## TCDM_07923 (Sec1 family transport protein), Trypanosoma cruzi

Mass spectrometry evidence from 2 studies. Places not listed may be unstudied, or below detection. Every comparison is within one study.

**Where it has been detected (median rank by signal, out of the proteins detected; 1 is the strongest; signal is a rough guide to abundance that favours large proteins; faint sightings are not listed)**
• cultured cells (Trypanosoma cruzi with Rattus norvegicus) [rank 560 of 3100 (1 study)]
• cultured cells [rank 1400 of 3400 (2 studies, 1200 to 1600)]

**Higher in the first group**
• metacyclic trypomastigotes vs epimastigotes, in Trypanosoma cruzi Sylvio X10 metacyclic trypomastigotes purified from culture vs Trypanosoma cruzi Sylvio X10 epimastigotes from axenic culture: 1.9× (n=4)
• amastigotes vs epimastigotes, in Trypanosoma cruzi Sylvio X10 amastigotes purified from infected H9-C2 cardiomyocyte cultures vs Trypanosoma cruzi Sylvio X10 epimastigotes from axenic culture: 3.9× (n=4)
• cell-derived trypomastigotes vs epimastigotes, in Trypanosoma cruzi Sylvio X10 cell culture-derived trypomastigotes from infected H9-C2 cardiomyocyte cultures vs Trypanosoma cruzi Sylvio X10 epimastigotes from axenic culture: 3.5× (n=4)